**Homo sapiens COMM domain-containing protein 4 (COMMD4) [Q9H0A8] (entries 1 to 255 of 511)**

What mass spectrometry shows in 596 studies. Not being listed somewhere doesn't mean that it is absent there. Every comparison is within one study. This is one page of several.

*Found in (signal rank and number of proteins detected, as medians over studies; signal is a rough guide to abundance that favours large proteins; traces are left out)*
* 2-cell embryo [rank 450 of 6100 (1 study)]
* germinal vesicle oocytes [rank 460 of 6000 (1 study)]
* blastocyst [rank 790 of 5800 (1 study)]
* mature monocyte-derived dendritic cells (Homo sapiens with human herpesvirus 2) [rank 690 of 3800 (1 study)]
* lentoid bodies [rank 1000 of 8700 (1 study)]
* C1R cells [rank 810 of 2200 (1 study)]
* brain organoids (Homo sapiens with Oropouche virus) [rank 1400 of 5200 (1 study)]
* lymphoma cell lines [rank 2000 of 9100 (1 study)]
* EBC-1 cells [rank 1800 of 7100 (1 study)]
* skin organoid epidermis [rank 1800 of 7100 (1 study)]
* DLD-1 cells [rank 2000 of 8900 (3 studies, 1900 to 3300)]
* monocyte-derived mature dendritic cells (Homo sapiens with Human alphaherpesvirus 2) [rank 1400 of 3900 (1 study)]
* microglia [rank 2000 of 7200 (1 study)]
* oocytes [rank 1000 of 1900 (1 study)]
* SK-MEL-239 cells [rank 1600 of 4700 (1 study)]
* bone marrow stromal stem cells [rank 1500 of 3700 (1 study)]
* kidney tubulointerstitium [rank 2000 of 6800 (1 study)]
* iPSC-derived microglia [rank 2000 of 6500 (3 studies, 1400 to 3300)]
* retinal pigment epithelium [rank 2100 of 7100 (1 study)]
* macrophages [rank 1600 of 3900 (1 study)]
* OV81.2 cells [rank 2200 of 7200 (1 study)]
* leukemic stem/progenitor cells [rank 2300 of 7800 (1 study)]
* SaOS-2 cells [rank 2200 of 7000 (1 study)]
* HFFF-TERT fibroblasts [rank 2200 of 6900 (2 studies, 1000 to 3400)]
* HaCaT cells [rank 2400 of 8400 (3 studies, 2300 to 4500)]
* skin fibroblasts [rank 1900 of 5100 (2 studies, 1900 to 2000)]
* mobilized peripheral blood CD34+ cells [rank 2500 of 8300 (1 study)]
* HFFF-TERT fibroblasts (Homo sapiens with Vaccinia virus) [rank 2300 of 6900 (2 studies, 1100 to 3400)]
* monocyte-derived macrophages [rank 2100 of 5700 (7 studies, 1400 to 3400)]
* neutrophils [rank 1700 of 3900 (2 studies, 1600 to 1900)]
* A673 cells [rank 2200 of 6300 (1 study)]
* U2OS cells [rank 2100 of 5900 (16 studies, middle half 1600 to 2700)]
* A549 cells (Homo sapiens with Influenza A virus) [rank 2400 of 7300 (2 studies, 2200 to 2600)]
* synovial membrane [rank 2300 of 7000 (1 study)]
* foreskin fibroblasts [rank 2400 of 7200 (1 study)]
* NCI-H1568 cells [rank 2400 of 7200 (1 study)]
* MDA-MB-415 cells [rank 1800 of 4000 (1 study)]
* placenta barrier model [rank 2400 of 7000 (1 study)]
* HAP1 cells [rank 2400 of 7100 (11 studies, middle half 2000 to 3200)]
* mesangial cells [rank 2400 of 6800 (1 study)]
* mature monocyte-derived dendritic cells (Homo sapiens with human herpesvirus 1) [rank 1800 of 3800 (1 study)]
* iPSC-derived macrophages [rank 2100 of 5300 (3 studies, 1200 to 2500)]
* LM2 cells [rank 2600 of 7400 (1 study)]
* skeletal muscle myotubes [rank 1700 of 3300 (1 study)]
* epidermis [rank 1500 of 2600 (1 study)]
* Tig120 fibroblasts [rank 1800 of 3500 (1 study)]
* coronary artery smooth muscle cells [rank 1800 of 3600 (2 studies, 1700 to 1900)]
* organotypic epidermis [rank 2500 of 6700 (1 study)]
* T cells [rank 1900 of 4000 (3 studies, 1800 to 2900)]
* parietal cortex [rank 1900 of 3700 (1 study)]
* IMR-90 cells [rank 2600 of 7500 (1 study)]
* HCC1937 cells [rank 2000 of 4100 (1 study)]
* RKO cells [rank 2500 of 6500 (4 studies, 2100 to 5000)]
* A549-ACE2 cells [rank 2300 of 5700 (3 studies, 2200 to 3800)]
* SD-1 cells [rank 2300 of 5700 (1 study)]
* TIG-3 cells [rank 2500 of 6700 (1 study)]
* MOLM-13 cells [rank 2700 of 7600 (2 studies, 2200 to 3200)]
* A549 cells (Homo sapiens with Severe acute respiratory syndrome coronavirus 2) [rank 2300 of 5500 (2 studies, 2200 to 2400)]
* monocyte-derived mature dendritic cells [rank 1900 of 3900 (1 study)]
* T-ALL cells [rank 2700 of 7500 (1 study)]
* cervical squamous cell carcinoma cells [rank 2500 of 6300 (1 study)]
* white matter [rank 2600 of 6900 (1 study)]
* monocytes [rank 1700 of 2800 (1 study)]
* monocytes (Homo sapiens with Zika virus) [rank 1700 of 2800 (1 study)]
* A549 cells (Homo sapiens with Influenza B virus) [rank 2300 of 5300 (1 study)]
* GAMG cells [rank 2600 of 7000 (2 studies, 2200 to 3100)]
* NCI-H660 cells [rank 3100 of 9500 (1 study)]
* HMC3 cells [rank 2900 of 8200 (1 study)]
* HFF-1 cells [rank 2300 of 5400 (3 studies, 1700 to 3200)]
* teratoma [rank 1900 of 3400 (1 study)]
* Panc-1 cells [rank 2600 of 6600 (5 studies, 1900 to 3900)]
* double-positive cells [rank 2400 of 5800 (1 study)]
* OVCAR-3 cells [rank 3000 of 8700 (2 studies, 1600 to 4400)]
* RPE1 cells [rank 2200 of 4600 (3 studies, 2100 to 2200)]
* SCaBER cells [rank 2400 of 5400 (1 study)]
* HT-29 cells [rank 3100 of 9100 (3 studies, 1400 to 3900)]
* triple-negative breast cancer cells [rank 1500 of 2300 (1 study)]
* HaCaT cells (Homo sapiens with Human alphaherpesvirus 1) [rank 2500 of 5800 (1 study)]
* Jurkat cells [rank 2600 of 6700 (12 studies, middle half 2400 to 3000)]
* JHOC-5 cells [rank 2700 of 6900 (2 studies, 2300 to 3000)]
* fibroblasts (Homo sapiens with human cytomegalovirus) [rank 2600 of 6600 (1 study)]
* BJ fibroblasts [rank 1600 of 2500 (1 study)]
* OMM2.5 cells [rank 1900 of 3400 (1 study)]
* lymphoblastoid cells [rank 2000 of 3600 (2 studies, 1600 to 2400)]
* dental pulp stem cells [rank 2200 of 4400 (1 study)]
* LPS141 cells [rank 2700 of 6600 (1 study)]
* A549-ACE2 cells (Homo sapiens with Severe acute respiratory syndrome coronavirus 2) [rank 2500 of 5700 (3 studies, 2200 to 3900)]
* MRC-5 cells [rank 2600 of 5900 (1 study)]
* perirhinal cortex [rank 2300 of 4900 (1 study)]
* LS1034 cells [rank 3000 of 7900 (1 study)]
* A549-hACE2 cells [rank 2800 of 6700 (1 study)]
* cholangiocytes [rank 2900 of 7500 (1 study)]
* EOL-1 cells [rank 2600 of 5900 (1 study)]
* hepatic progenitor cells [rank 2000 of 3400 (1 study)]
* MRC-5 cells (Homo sapiens with Simian adenovirus Y25 with Severe acute respiratory syndrome coronavirus 2) [rank 2600 of 5900 (1 study)]
* synovial fibroblasts [rank 2600 of 6000 (1 study)]
* iPSC-derived myoblasts [rank 2600 of 5700 (1 study)]
* bone marrow mesenchymal progenitor cells [rank 2000 of 3500 (1 study)]
* A2780 cells [rank 2900 of 7300 (3 studies, 2900 to 3200)]
* trophoblast stem cells [rank 2500 of 5200 (2 studies, 2400 to 2500)]
* ML-2 cells [rank 2600 of 5800 (1 study)]
* blood platelets [rank 2200 of 4100 (1 study)]
* SK-MEL-147 cells [rank 3100 of 8000 (1 study)]
* A549-hACE2 cells (Homo sapiens with Severe acute respiratory syndrome coronavirus 2) [rank 2800 of 6700 (1 study)]
* brain [rank 2400 of 4700 (3 studies, 1800 to 4200)]
* lung [rank 3200 of 8800 (3 studies, 3000 to 3800)]
* brain microvascular endothelial cells [rank 2600 of 5900 (2 studies, 1800 to 3500)]
* kidney [rank 2200 of 3900 (1 study)]
* A431 cells [rank 3100 of 7900 (1 study)]
* myoblasts [rank 2000 of 3400 (1 study)]
* circulating osteoprogenitor cells [rank 1900 of 2900 (1 study)]
* jejunal mucosa [rank 2800 of 6400 (1 study)]
* HEK293T cells [rank 2800 of 6400 (24 studies, middle half 2300 to 3200)]
* LX-2 cells [rank 3000 of 7300 (2 studies, 2800 to 3100)]
* SNU-387 cells [rank 2800 of 6300 (2 studies, 710 to 4800)]
* blood neutrophils [rank 2200 of 4000 (5 studies, 1400 to 3400)]
* SK-OV-3 cells [rank 2400 of 4900 (1 study)]
* iPSC-derived endothelial cells [rank 2900 of 6700 (1 study)]
* Flp-In 293 cells [rank 3100 of 7700 (1 study)]
* endothelial cells [rank 2300 of 4300 (1 study)]
* LGG275 astrocytoma cells [rank 2600 of 5300 (1 study)]
* hepatocyte-like cells [rank 2000 of 3300 (1 study)]
* BLM cells [rank 3100 of 7700 (1 study)]
* dermal fibroblasts [rank 2700 of 5800 (6 studies, 1900 to 3700)]
* skin [rank 2600 of 5200 (3 studies, 2400 to 3200)]
* A1847 cells [rank 2400 of 4400 (1 study)]
* Merkel cell carcinoma xenograft tumor (Homo sapiens with Mus musculus) [rank 3700 of 11000 (1 study)]
* jejunal enteroids [rank 2900 of 6700 (1 study)]
* NB1 cells [rank 3300 of 8300 (2 studies, 2100 to 4500)]
* A549-ACE2 cells (Homo sapiens with Severe acute respiratory syndrome-related coronavirus) [rank 2500 of 4800 (1 study)]
* HUVEC [rank 2900 of 6500 (5 studies, 2600 to 3800)]
* HL-60 cells [rank 2700 of 5800 (2 studies, 2700 to 2800)]
* sperm [rank 2600 of 5300 (2 studies, 1400 to 3900)]
* skeletal muscle fibers [rank 2000 of 3200 (1 study)]
* bone marrow mesenchymal stromal cells [rank 2800 of 5800 (1 study)]
* breast [rank 3100 of 7300 (1 study)]
* melanoma [rank 3100 of 7400 (2 studies, 2400 to 3800)]
* 293T cells (Homo sapiens with Severe acute respiratory syndrome coronavirus 2) [rank 3200 of 7600 (1 study)]
* Flp-In T-REx 293 cells [rank 3300 of 8300 (1 study)]
* HCT-15 cells [rank 2800 of 5900 (2 studies, 2500 to 3100)]
* GSC456 glioblastoma stem cells [rank 3100 of 7000 (1 study)]
* UM-UC-3 cells [rank 2000 of 3100 (1 study)]
* N/TERT keratinocytes [rank 2500 of 4700 (1 study)]
* A549 cells (Homo sapiens with Simian adenovirus Y25 with Severe acute respiratory syndrome coronavirus 2) [rank 2900 of 6400 (1 study)]
* DU145 cells [rank 2900 of 6200 (2 studies, 1900 to 3900)]
* interventricular septum [rank 2700 of 5400 (1 study)]
* LNCaP cells [rank 2900 of 6400 (4 studies, 2200 to 4000)]
* kidney tubular epithelial cells [rank 3500 of 9200 (1 study)]
* glioblastoma cells [rank 3400 of 8700 (2 studies, 2600 to 4300)]
* peripheral blood leukemia cells [rank 2800 of 5600 (3 studies, 2500 to 2900)]
* AML cells [rank 2800 of 6000 (3 studies, 2300 to 3800)]
* EA.hy926 cells [rank 3300 of 7900 (2 studies, 2600 to 3900)]
* HMy2.C1R cells [rank 3200 of 7700 (1 study)]
* K029A cells [rank 3000 of 6600 (1 study)]
* U1 cells (Homo sapiens with Human immunodeficiency virus 1) [rank 3000 of 6400 (1 study)]
* left ventricle [rank 2900 of 6200 (3 studies, 2900 to 3400)]
* MV4-11 cells [rank 3000 of 6700 (5 studies, 2400 to 4200)]
* HFFF-TERT fibroblasts (Homo sapiens with Human betaherpesvirus 5) [rank 3300 of 7800 (1 study)]
* mesenchymal stem cells [rank 3100 of 6900 (2 studies, 2100 to 4100)]
* KGN cells [rank 2400 of 4100 (3 studies, 2100 to 2400)]
* neurons [rank 2800 of 5800 (1 study)]
* iPSC-derived astrocytes (Homo sapiens with JC polyomavirus) [rank 3200 of 7600 (1 study)]
* 293T cells [rank 3200 of 7600 (1 study)]
* hepatocytes [rank 2500 of 4500 (1 study)]
* low-density neutrophils [rank 2100 of 3200 (1 study)]
* kidney organoids [rank 2400 of 4200 (1 study)]
* adipose tissue mast cells [rank 2000 of 3000 (1 study)]
* LN-229 cells [rank 2000 of 2900 (1 study)]
* U937 cells [rank 2900 of 5800 (5 studies, 2600 to 3000)]
* HPNE cells [rank 2600 of 4900 (1 study)]
* HepG2 cells [rank 3100 of 6700 (13 studies, middle half 3000 to 4400)]
* H4 cells [rank 2700 of 5100 (1 study)]
* HT-1080 cells [rank 3100 of 6600 (4 studies, 2300 to 4300)]
* LS174T cells [rank 2900 of 6000 (1 study)]
* AC16 cells [rank 3100 of 6500 (2 studies, 3000 to 3100)]
* PL-21 cells [rank 2900 of 5700 (1 study)]
* myotubes [rank 2600 of 4800 (1 study)]
* SKM-1 cells [rank 3000 of 6000 (1 study)]
* keratinocytes [rank 2400 of 4100 (2 studies, 2400 to 2500)]
* colon [rank 2900 of 5600 (2 studies, 2800 to 2900)]
* ERα-CALUX cells [rank 2600 of 4700 (1 study)]
* testis [rank 2900 of 5700 (1 study)]
* cerebral organoids [rank 3300 of 7500 (3 studies, 2400 to 4200)]
* cardiac endothelial cells [rank 3500 of 8400 (1 study)]
* MCF-7 cells [rank 3200 of 6900 (15 studies, middle half 2900 to 4100)]
* left atrium [rank 2800 of 5300 (1 study)]
* NCI-H1975 cells [rank 3400 of 7900 (1 study)]
* OECM-1 cells [rank 3200 of 6700 (1 study)]
* stratum corneum [rank 2300 of 3500 (1 study)]
* iPSC-derived retinal pigment epithelium [rank 3400 of 7600 (1 study)]
* tumor pericytes [rank 2900 of 5600 (1 study)]
* Caco-2 cells [rank 3300 of 7400 (1 study)]
* peripheral blood AML blasts [rank 2900 of 5500 (1 study)]
* Kasumi-1 cells [rank 2800 of 5000 (2 studies, 2400 to 3100)]
* PLB-985 cells [rank 3000 of 5900 (1 study)]
* colorectal tumor [rank 3500 of 8000 (2 studies, 3500 to 3600)]
* jejunal enterocytes [rank 3100 of 6200 (1 study)]
* bone marrow plasma cells [rank 3000 of 5900 (1 study)]
* cultured breast cell line [rank 3300 of 6900 (1 study)]
* DAOY cells [rank 3000 of 5900 (2 studies, 3000 to 3100)]
* neural stem cells [rank 3600 of 8400 (2 studies, 3300 to 3900)]
* blood outgrowth endothelial cells [rank 3600 of 8300 (1 study)]
* OCI-AML5 cells [rank 3000 of 5900 (1 study)]
* MM6 cells [rank 3000 of 5900 (1 study)]
* OVSAHO cells [rank 2800 of 5000 (1 study)]
* ARPE-19 cells [rank 3600 of 8300 (1 study)]
* 1321N1 cells [rank 4100 of 11000 (1 study)]
* Mono-Mac-6 cells [rank 3100 of 6000 (1 study)]
* JeKo-1 cells [rank 3000 of 5500 (1 study)]
* NIH:OVCAR-3 cells [rank 2800 of 4900 (1 study)]
* kidney endothelial cells [rank 3700 of 8500 (1 study)]
* T47D cells [rank 3000 of 5600 (5 studies, 1700 to 3300)]
* Ramos cells [rank 3000 of 5500 (2 studies, 2800 to 3100)]
* head and neck squamous cell carcinoma tumor [rank 3800 of 9200 (1 study)]
* H1299 cells [rank 3500 of 7500 (2 studies, 3400 to 3600)]
* pancreatic tumor [rank 3600 of 8200 (2 studies, 3600 to 3700)]
* luminal progenitor cells [rank 3100 of 5800 (1 study)]
* Hs 578T cells [rank 3000 of 5500 (1 study)]
* A549 cells [rank 3400 of 7300 (18 studies, middle half 2600 to 3700)]
* HFF-1 cells (Homo sapiens with Human betaherpesvirus 5) [rank 2900 of 5100 (1 study)]
* monocyte-derived mature dendritic cells (Homo sapiens with Human alphaherpesvirus 1) [rank 2500 of 3900 (1 study)]
* THP-1 macrophages (Homo sapiens with Vaccinia virus) [rank 3400 of 7200 (1 study)]
* NB4 cells [rank 3100 of 6000 (1 study)]
* bronchial epithelial cells [rank 3000 of 5500 (1 study)]
* NCI-H2030 cells [rank 3000 of 5600 (2 studies, 2400 to 3700)]
* umbilical vein endothelial cells [rank 3100 of 5900 (3 studies, 2600 to 3400)]
* prostate cancer cells [rank 4000 of 9600 (1 study)]
* Huh7 xenograft tumor (Homo sapiens with Mus musculus) [rank 2700 of 4400 (1 study)]
* BT-474 cells [rank 3200 of 6100 (3 studies, 2400 to 3500)]
* THP-1 macrophages [rank 3000 of 5500 (6 studies, 2200 to 3600)]
* Caco-2 cells (Homo sapiens with Severe acute respiratory syndrome coronavirus 2) [rank 3500 of 7400 (1 study)]
* MCF10A cells [rank 3500 of 7300 (4 studies, 2400 to 4300)]
* Ewing sarcoma xenograft tumors (Homo sapiens with Mus musculus) [rank 3100 of 5600 (1 study)]
* cardiac fibroblasts [rank 2600 of 3900 (1 study)]
* AML blasts [rank 3100 of 5800 (2 studies, 2600 to 3700)]
* skull [rank 2700 of 4200 (2 studies, 1800 to 3500)]
* MOLT-4 cells [rank 3200 of 6100 (1 study)]
* MM.1S cells [rank 3400 of 6800 (5 studies, 2400 to 3800)]
* LS180 cells [rank 4300 of 11000 (1 study)]
* neural progenitor cells [rank 3500 of 7300 (3 studies, 2000 to 3700)]
* 1BR3-hTERT cells [rank 3600 of 7400 (1 study)]
* SNU-C5 cells (Homo sapiens with Escherichia coli) [rank 4000 of 9100 (1 study)]
* induced neurons [rank 3600 of 7600 (3 studies, 3200 to 6700)]
* HEL92.1.7 cells [rank 3200 of 5800 (1 study)]
* LNCaP AI cells [rank 3400 of 6700 (1 study)]
* right atrium [rank 3000 of 5200 (2 studies, 2900 to 3100)]
* coronary artery endothelial cells [rank 2900 of 4800 (2 studies, 2700 to 3100)]
* NCI-H292 cells [rank 3200 of 6000 (1 study)]
* liver [rank 3100 of 5600 (9 studies, middle half 2800 to 3800)]
* epidermis of skin equivalent [rank 2500 of 3700 (1 study)]
* endothelial colony forming cells [rank 3800 of 8300 (1 study)]
* aortic endothelial cells [rank 3300 of 6100 (2 studies, 2600 to 4000)]
* ES-2 cells [rank 2900 of 4800 (1 study)]
* fibroblasts (Homo sapiens with Murine respirovirus) [rank 3600 of 7300 (1 study)]
* SKOV3-IP1 cells [rank 3300 of 6300 (1 study)]